== NOLC1 (Nucleolar and coiled-body phosphoprotein 1) in Equus caballus ==

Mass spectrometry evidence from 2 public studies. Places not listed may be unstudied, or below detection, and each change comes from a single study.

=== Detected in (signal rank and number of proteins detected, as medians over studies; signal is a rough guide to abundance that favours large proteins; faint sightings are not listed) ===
endometrium | #1400 of 2000 (1 study)
common digital extensor tendon | #2700 of 3800 (1 study)
superficial digital flexor tendon | #3000 of 4600 (1 study)